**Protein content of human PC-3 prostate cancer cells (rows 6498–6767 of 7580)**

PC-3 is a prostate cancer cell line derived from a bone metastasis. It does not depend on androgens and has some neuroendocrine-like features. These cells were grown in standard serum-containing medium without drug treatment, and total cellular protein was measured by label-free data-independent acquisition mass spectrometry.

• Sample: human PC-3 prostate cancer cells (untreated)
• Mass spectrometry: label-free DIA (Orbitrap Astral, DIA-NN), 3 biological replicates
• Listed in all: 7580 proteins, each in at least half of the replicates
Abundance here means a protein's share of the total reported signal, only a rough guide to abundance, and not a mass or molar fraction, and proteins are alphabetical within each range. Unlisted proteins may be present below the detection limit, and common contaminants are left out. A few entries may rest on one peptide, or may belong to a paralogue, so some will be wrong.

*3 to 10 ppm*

| Gene | Protein id | Protein |
| --- | --- | --- |
| ABCC5 | O15440 | ATP-binding cassette sub-family C member 5 |
| ABCD4 | O14678 | Lysosomal cobalamin transporter ABCD4 |
| ABHD3 | Q8WU67 | Phospholipase ABHD3 |
| ACAT1 | A0A5F9ZHJ0 | Acetyl-CoA acetyltransferase, mitochondrial |
| ACBD7 | Q8N6N7 | Acyl-CoA-binding domain-containing protein 7 |
| ACIN1 | G3V3T3 | Apoptotic chromatin condensation inducer 1 |
| ACTMAP | Q5BKX5 | Actin maturation protease |
| ACVR1 | Q04771 | Activin receptor type-1 |
| ADCY9 | O60503 | Adenylate cyclase type 9 |
| ADSS1 | Q8N142 | Adenylosuccinate synthetase isozyme 1 |
| AGO1 | Q9UL18 | Protein argonaute-1 |
| AMOT | Q4VCS5 | Angiomotin |
| ANGEL1 | Q9UNK9 | Protein angel homolog 1 |
| ANKRD49 | Q8WVL7 | Ankyrin repeat domain-containing protein 49 |
| ANKRD50 | Q9ULJ7 | Ankyrin repeat domain-containing protein 50 |
| ANO8 | Q9HCE9 | Anoctamin-8 |
| AP4M1 | O00189 | AP-4 complex subunit mu-1 |
| AP5M1 | Q9H0R1 | AP-5 complex subunit mu-1 |
| AP5S1 | Q9NUS5 | AP-5 complex subunit sigma-1 |
| APH1A | Q96BI3 | Gamma-secretase subunit APH-1A |
| APOBEC3F/APOBEC3D/APOBEC3C | Q8IUX4 | DNA dC->dU-editing enzyme APOBEC-3F |
| ARHGAP24 | Q8N264 | Rho GTPase-activating protein 24 |
| ARHGEF6 | Q15052 | Rho guanine nucleotide exchange factor 6 |
| ARL14EP | Q8N8R7 | ARL14 effector protein |
| ARL6 | Q9H0F7 | ADP-ribosylation factor-like protein 6 |
| ARMH3 | Q5T2E6 | Armadillo-like helical domain-containing protein 3 |
| ASAP3 | Q8TDY4 | Arf-GAP with SH3 domain, ANK repeat and PH domain-containing protein 3 |
| ATG14 | Q6ZNE5 | Beclin 1-associated autophagy-related key regulator |
| ATG4C | Q96DT6 | Cysteine protease ATG4C |
| ATP13A3 | Q9H7F0 | Polyamine-transporting ATPase 13A3 |
| B4GALT5 | O43286 | Beta-1,4-galactosyltransferase 5 |
| BANP | Q8N9N5 | Protein BANP |
| BBS9 | Q3SYG4 | Protein PTHB1 |
| BCL2 | P10415 | Apoptosis regulator Bcl-2 |
| BIRC5 | O15392 | Baculoviral IAP repeat-containing protein 5 |
| BLOC1S2 | Q6QNY1 | Biogenesis of lysosome-related organelles complex 1 subunit 2 |
| BTBD2 | Q9BX70 | BTB/POZ domain-containing protein 2 |
| BTBD7 | Q9P203 | BTB/POZ domain-containing protein 7 |
| C15orf40 | Q8WUR7 | UPF0235 protein C15orf40 |
| C19orf12 | Q9NSK7 | Protein C19orf12 |
| C19orf47 | Q8N9M1 | Uncharacterized protein C19orf47 |
| C2CD2L | O14523 | Phospholipid transfer protein C2CD2L |
| C2orf68 | Q2NKX9 | UPF0561 protein C2orf68 |
| C3orf33 | Q6P1S2 | Protein C3orf33 |
| C6orf47 | O95873 | Uncharacterized protein C6orf47 |
| CAAP1 | Q9H8G2 | Caspase activity and apoptosis inhibitor 1 |
| Casp8 | K4FGA0 | Caspase-8 isoform 6 |
| CAV2 | P51636 | Caveolin-2 |
| CCDC144A/CCDC144CP | A2RUR9 | Coiled-coil domain-containing protein 144A |
| CCDC71L | Q8N9Z2 | Coiled-coil domain-containing protein 71L |
| CDC25B | P30305 | M-phase inducer phosphatase 2 |
| CDIN1 | Q9Y2V0 | CDAN1-interacting nuclease 1 |
| CDK5RAP2 | Q96SN8 | CDK5 regulatory subunit-associated protein 2 |
| CENPL | Q8N0S6 | Centromere protein L |
| CENPO | Q9BU64 | Centromere protein O |
| CENPT | Q96BT3 | Centromere protein T |
| CEP120 | Q8N960 | Centrosomal protein of 120 kDa |
| CEP135 | Q66GS9 | Centrosomal protein of 135 kDa |
| CEP170 | H0Y2V6 | Centrosomal protein 170 |
| CEP350 | Q5VT06 | Centrosome-associated protein 350 |
| CEP89 | Q96ST8 | Centrosomal protein of 89 kDa |
| CERCAM | Q5T4B2 | Inactive glycosyltransferase 25 family member 3 |
| CFD | P00746 | Complement factor D |
| CHIC2 | Q9UKJ5 | Cysteine-rich hydrophobic domain-containing protein 2 |
| CIT | O14578 | Citron Rho-interacting kinase |
| CLK2 | P49760 | Dual specificity protein kinase CLK2 |
| COA8 | Q96IL0 | Cytochrome c oxidase assembly factor 8 |
| COBL | O75128 | Protein cordon-bleu |
| COL12A1 | Q99715 | Collagen alpha-1(XII) chain |
| COQ8B | Q96D53 | Atypical kinase COQ8B, mitochondrial |
| CRELD1 | Q96HD1 | Protein disulfide isomerase CRELD1 |
| CTIF | O43310 | CBP80/20-dependent translation initiation factor |
| CUEDC1 | Q9NWM3 | CUE domain-containing protein 1 |
| CUEDC2 | Q9H467 | CUE domain-containing protein 2 |
| DGLUCY | Q7Z3D6 | D-glutamate cyclase, mitochondrial |
| DHTKD1 | Q96HY7 | 2-oxoadipate dehydrogenase complex component E1 |
| DNAJC14 | Q6Y2X3 | DnaJ homolog subfamily C member 14 |
| DYM | Q7RTS9 | Dymeclin |
| EBAG9 | O00559 | Receptor-binding cancer antigen expressed on SiSo cells |
| EDEM1 | Q92611 | ER degradation-enhancing alpha-mannosidase-like protein 1 |
| EDRF1 | Q3B7T1 | Erythroid differentiation-related factor 1 |
| ELK1 | P19419 | ETS domain-containing protein Elk-1 |
| EOGT | Q5NDL2 | EGF domain-specific O-linked N-acetylglucosamine transferase |
| EPB41L5 | Q9HCM4 | Band 4.1-like protein 5 |
| EPHA3/EPHA5/EPHA4 | P29320 | Ephrin type-A receptor 3 |
| ERN1 | O75460 | Serine/threonine-protein kinase/endoribonuclease IRE1 |
| EVL | Q9UI08 | Ena/VASP-like protein |
| EXTL3 | O43909 | Exostosin-like 3 |
| FAM118A | Q9NWS6 | Protein FAM118A |
| FAM120A | A0A8V8TNY3 | Family with sequence similarity 120 member A |
| FAM3A | P98173 | Protein FAM3A |
| FAM76B | Q5HYJ3 | Protein FAM76B |
| FAN1 | Q9Y2M0 | Fanconi-associated nuclease 1 |
| FBXO11 | Q86XK2 | F-box only protein 11 |
| FHIP1B | Q8N612 | FHF complex subunit HOOK-interacting protein 1B |
| FIRRM | Q9NSG2 | FIGNL1-interacting regulator of recombination and mitosis |
| FKBPL | Q9UIM3 | FK506-binding protein-like |
| FLNA | H0Y5C6 | Filamin A |
| FMNL3 | Q8IVF7 | Formin-like protein 3 |
| GFOD2 | Q3B7J2 | Glucose-fructose oxidoreductase domain-containing protein 2 |
| GNAQ | P50148 | Guanine nucleotide-binding protein G(q) subunit alpha |
| GNG10 | P50151 | Guanine nucleotide-binding protein G(I)/G(S)/G(O) subunit gamma-10 |
| GNG7 | O60262 | Guanine nucleotide-binding protein G(I)/G(S)/G(O) subunit gamma-7 |
| GPAM | Q9HCL2 | Glycerol-3-phosphate acyltransferase 1, mitochondrial |
| GTF2H5 | Q6ZYL4 | General transcription factor IIH subunit 5 |
| HAUS2 | Q9NVX0 | HAUS augmin-like complex subunit 2 |
| HCFC1 | A6NEM2 | Host cell factor 1 |
| HECTD4 | A0A804HJX8 | HECT domain E3 ubiquitin protein ligase 4 |
| HECW1 | Q76N89 | E3 ubiquitin-protein ligase HECW1 |
| HEY1 | Q9Y5J3 | Hairy/enhancer-of-split related with YRPW motif protein 1 |
| HJURP | Q8NCD3 | Holliday junction recognition protein |
| HLA-C | P10321 | HLA class I histocompatibility antigen, C alpha chain |
| HMGN3 | A0A087WZE9 | High mobility group nucleosome-binding domain-containing protein 3 |
| HSPD1 | A0A7I2V2X6 | 60 kDa heat shock protein, mitochondrial |
| ICAM5 | Q9UMF0 | Intercellular adhesion molecule 5 |
| IFRD2 | Q12894 | Interferon-related developmental regulator 2 |
| IFT43 | Q96FT9 | Intraflagellar transport protein 43 homolog |
| INPP5A | Q14642 | Inositol polyphosphate-5-phosphatase A |
| INPP5B | P32019 | Type II inositol 1,4,5-trisphosphate 5-phosphatase |
| INPP5K | Q9BT40 | Inositol polyphosphate 5-phosphatase K |
| INTS15 | Q96N11 | Integrator complex subunit 15 |
| IQGAP3 | Q86VI3 | Ras GTPase-activating-like protein IQGAP3 |
| JADE1 | Q6IE81 | Protein Jade-1 |
| L1RE1 | Q9UN81 | LINE-1 retrotransposable element ORF1 protein |
| L3MBTL2 | Q969R5 | Lethal(3)malignant brain tumor-like protein 2 |
| LAMC2 | Q13753 | Laminin subunit gamma-2 |
| LARP1 | H0YBW1 | La ribonucleoprotein 1, translational regulator |
| LIN54 | Q6MZP7 | Protein lin-54 homolog |
| LPAR1 | Q92633 | Lysophosphatidic acid receptor 1 |
| LRIG2 | O94898 | Leucine-rich repeats and immunoglobulin-like domains protein 2 |
| LRR1 | Q96L50 | Leucine-rich repeat protein 1 |
| LRRC14 | Q15048 | Leucine-rich repeat-containing protein 14 |
| LSM10 | Q969L4 | U7 snRNA-associated Sm-like protein LSm10 |
| LTBP1 | Q14766 | Latent-transforming growth factor beta-binding protein 1 |
| MAD2L1BP | Q15013 | MAD2L1-binding protein |
| MAGI3 | Q5TCQ9 | Membrane-associated guanylate kinase, WW and PDZ domain-containing protein 3 |
| MAPK7 | Q13164 | Mitogen-activated protein kinase 7 |
| MAPKAP1 | Q9BPZ7 | Target of rapamycin complex 2 subunit MAPKAP1 |
| MARVELD2 | Q8N4S9 | MARVEL domain-containing protein 2 |
| MBD1 | Q9UIS9 | Methyl-CpG-binding domain protein 1 |
| MCRS1 | Q96EZ8 | Microspherule protein 1 |
| MEF2A/MEF2C/MEF2D | Q02078 | Myocyte-specific enhancer factor 2A |
| METAP2 | F8VQZ7 | Methionine aminopeptidase 2 |
| MEX3C | Q5U5Q3 | RNA-binding E3 ubiquitin-protein ligase MEX3C |
| MFSD6 | Q6ZSS7 | Major facilitator superfamily domain-containing protein 6 |
| MLYCD | O95822 | Malonyl-CoA decarboxylase, mitochondrial |
| MPP7 | Q5T2T1 | MAGUK p55 subfamily member 7 |
| MT-CYB | P00156 | Cytochrome b |
| MTHFSD | Q2M296 | Methenyltetrahydrofolate synthase domain-containing protein |
| MTMR14 | Q8NCE2 | Phosphatidylinositol-3,5-bisphosphate 3-phosphatase MTMR14 |
| MTRFR | Q9H3J6 | Mitochondrial translation release factor in rescue |
| MYH11 | P35749 | Myosin-11 |
| NBEAL2 | Q6ZNJ1 | Neurobeachin-like protein 2 |
| NDRG1 | A0A6Q8PFP2 | N-myc downstream regulated 1 |
| NEK4 | P51957 | Serine/threonine-protein kinase Nek4 |
| NOLC1 | S4R3C2 | Nucleolar and coiled-body phosphoprotein 1 |
| NOTCH1/NOTCH3 | P46531 | Neurogenic locus notch homolog protein 1 |
| NPAS2 | Q99743 | Neuronal PAS domain-containing protein 2 |
| NPAT | Q14207 | Protein NPAT |
| NSD3 | Q9BZ95 | Histone-lysine N-methyltransferase NSD3 |
| NT5C1B | Q96P26 | Cytosolic 5'-nucleotidase 1B |
| NUS1 | Q96E22 | Dehydrodolichyl diphosphate synthase complex subunit NUS1 |
| OSBPL7 | Q9BZF2 | Oxysterol-binding protein-related protein 7 |
| PAG1 | Q9NWQ8 | Phosphoprotein associated with glycosphingolipid-enriched microdomains 1 |
| PAXIP1 | Q6ZW49 | PAX-interacting protein 1 |
| PHAF1 | Q9BSU1 | Phagosome assembly factor 1 |
| PHF12 | Q96QT6 | PHD finger protein 12 |
| PHF6 | A0A0D9SGE8 | PHD finger protein 6 |
| PHLPP1 | O60346 | PH domain leucine-rich repeat-containing protein phosphatase 1 |
| PIEZO1 | Q92508 | Piezo-type mechanosensitive ion channel component 1 |
| PIGA | P37287 | Phosphatidylinositol N-acetylglucosaminyltransferase subunit A |
| PKIG | Q9Y2B9 | cAMP-dependent protein kinase inhibitor gamma |
| PLA2G7 | Q13093 | Platelet-activating factor acetylhydrolase |
| PLXNA2/PLXNA4 | O75051 | Plexin-A2 |
| PNPLA8 | Q9NP80 | Calcium-independent phospholipase A2-gamma |
| PODXL2 | Q9NZ53 | Podocalyxin-like protein 2 |
| POMGNT1 | Q8WZA1 | Protein O-linked-mannose beta-1,2-N-acetylglucosaminyltransferase 1 |
| PPP1R3D | O95685 | Protein phosphatase 1 regulatory subunit 3D |
| PPTC7 | Q8NI37 | Protein phosphatase PTC7 homolog |
| PRMT9 | Q6P2P2 | Protein arginine N-methyltransferase 9 |
| PTBP1 | A0A0U1RRM4 | Polypyrimidine tract-binding protein 1 |
| PTGR1 | Q14914 | Prostaglandin reductase 1 |
| PTPN6 | P29350 | Tyrosine-protein phosphatase non-receptor type 6 |
| PTPN9 | P43378 | Tyrosine-protein phosphatase non-receptor type 9 |
| PTS | Q03393 | 6-pyruvoyl tetrahydrobiopterin synthase |
| PTTG1 | O95997 | Securin |
| PUS10 | Q3MIT2 | tRNA pseudouridine synthase Pus10 |
| R3HCC1L | Q7Z5L2 | Coiled-coil domain-containing protein R3HCC1L |
| RAB11FIP5 | A0A1B0GTL5 | Rab11 family-interacting protein 5 |
| RAB28 | P51157 | Ras-related protein Rab-28 |
| RAB3IL1 | Q8TBN0 | Guanine nucleotide exchange factor for Rab-3A |
| RAB43 | Q86YS6 | Ras-related protein Rab-43 |
| RABGAP1L | Q5R372 | Rab GTPase-activating protein 1-like |
| RBMX2 | Q9Y388 | RNA-binding motif protein, X-linked 2 |
| RBPJ/RBPJL | Q06330 | Recombining binding protein suppressor of hairless |
| RHBDD1 | Q8TEB9 | Rhomboid-related protein 4 |
| RP9 | Q8TA86 | Retinitis pigmentosa 9 protein |
| RPS19 | M0R140 | Ribosomal protein S19 |
| RWDD2B | P57060 | RWD domain-containing protein 2B |
| SAYSD1 | Q9NPB0 | SAYSvFN domain-containing protein 1 |
| SCAF1 | Q9H7N4 | Splicing factor, arginine/serine-rich 19 |
| SCAND1 | P57086 | SCAN domain-containing protein 1 |
| SCAPER | Q9BY12 | S phase cyclin A-associated protein in the endoplasmic reticulum |
| SCNM1 | Q9BWG6 | Sodium channel modifier 1 |
| SDHAF4 | Q5VUM1 | Succinate dehydrogenase assembly factor 4, mitochondrial |
| SESN2 | P58004 | Sestrin-2 |
| SGCE | O43556 | Epsilon-sarcoglycan |
| SGTB | Q96EQ0 | Small glutamine-rich tetratricopeptide repeat-containing protein beta |
| SH2D3A | Q9BRG2 | SH2 domain-containing protein 3A |
| SH3BP2 | P78314 | SH3 domain-binding protein 2 |
| SH3PXD2A | Q5TCZ1 | SH3 and PX domain-containing protein 2A |
| SKP2 | Q13309 | S-phase kinase-associated protein 2 |
| SLC15A4 | Q8N697 | Solute carrier family 15 member 4 |
| SLC18B1 | Q6NT16 | MFS-type transporter SLC18B1 |
| SLC38A9 | Q8NBW4 | Neutral amino acid transporter 9 |
| SLC44A2 | Q8IWA5 | Choline transporter-like protein 2 |
| SLC5A3 | P53794 | Sodium/myo-inositol cotransporter |
| SMPD1 | P17405 | Sphingomyelin phosphodiesterase |
| SNAPC3 | Q92966 | snRNA-activating protein complex subunit 3 |
| SNRNP48 | Q6IEG0 | U11/U12 small nuclear ribonucleoprotein 48 kDa protein |
| SP110 | Q9HB58 | Sp110 nuclear body protein |
| SPATA33 | Q96N06 | Spermatogenesis-associated protein 33 |
| SPDEF | O95238 | SAM pointed domain-containing Ets transcription factor |
| SRR | Q9GZT4 | Serine racemase |
| STAMBPL1 | Q96FJ0 | AMSH-like protease |
| STK25 | O00506 | Serine/threonine-protein kinase 25 |
| SYNJ1 | O43426 | Synaptojanin-1 |
| TAF5L | O75529 | TAF5-like RNA polymerase II p300/CBP-associated factor-associated factor 65 kDa subunit 5L |
| TAF7 | Q15545 | Transcription initiation factor TFIID subunit 7 |
| TAF8 | Q7Z7C8 | Transcription initiation factor TFIID subunit 8 |
| TBC1D2 | Q9BYX2 | TBC1 domain family member 2A |
| TBC1D25 | Q3MII6 | TBC1 domain family member 25 |
| TCIRG1 | Q13488 | V-type proton ATPase 116 kDa subunit a 3 |
| TFAP2A | P05549 | Transcription factor AP-2-alpha |
| TMEM102 | Q8N9M5 | Transmembrane protein 102 |
| TMEM259 | Q4ZIN3 | Membralin |
| TMF1 | P82094 | TATA element modulatory factor |
| TNFRSF21 | O75509 | Tumor necrosis factor receptor superfamily member 21 |
| TNIK | Q9UKE5 | TRAF2 and NCK-interacting protein kinase |
| TPCN1 | Q9ULQ1 | Two pore channel protein 1 |
| TRAK2 | O60296 | Trafficking kinesin-binding protein 2 |
| TRIM14 | Q14142 | Tripartite motif-containing protein 14 |
| TRPC4AP | Q8TEL6 | Short transient receptor potential channel 4-associated protein |
| TSC1 | Q92574 | Hamartin |
| TSPYL2 | Q9H2G4 | Testis-specific Y-encoded-like protein 2 |
| TTC33 | Q6PID6 | Tetratricopeptide repeat protein 33 |
| TUBE1 | Q9UJT0 | Tubulin epsilon chain |
| UBXN2B | Q14CS0 | UBX domain-containing protein 2B |
| UGCG | Q16739 | Ceramide glucosyltransferase |
| UNK | Q9C0B0 | RING finger protein unkempt homolog |
| USF1 | P22415 | Upstream stimulatory factor 1 |
| UTS2B | Q765I0 | Urotensin-2B |
| WDR20 | Q8TBZ3 | WD repeat-containing protein 20 |
| WDR24 | Q96S15 | GATOR2 complex protein WDR24 |
| WDR53 | Q7Z5U6 | WD repeat-containing protein 53 |
| WWP1 | Q9H0M0 | NEDD4-like E3 ubiquitin-protein ligase WWP1 |
| XRCC3 | O43542 | DNA repair protein XRCC3 |
| ZCCHC7 | Q8N3Z6 | Zinc finger CCHC domain-containing protein 7 |
| ZDHHC17 | Q8IUH5 | Palmitoyltransferase ZDHHC17 |
| ZDHHC3 | Q9NYG2 | Palmitoyltransferase ZDHHC3 |
| ZFHX4 | Q86UP3 | Zinc finger homeobox protein 4 |
| ZFTRAF1 | P0DTL6 | Zinc finger TRAF-type-containing protein 1 |
| ZMYND8 | A0A087WVZ6 | Zinc finger MYND-type containing 8 |
| ZNF331 | Q9NQX6 | Zinc finger protein 331 |
| ZNF358 | Q9NW07 | Zinc finger protein 358 |
| ZNF362 | Q5T0B9 | Zinc finger protein 362 |
| ZNF385A | Q96PM9 | Zinc finger protein 385A |
| ZNF451 | Q9Y4E5 | E3 SUMO-protein ligase ZNF451 |
| ZNF629 | Q9UEG4 | Zinc finger protein 629 |
| ZZZ3 | Q8IYH5 | ZZ-type zinc finger-containing protein 3 |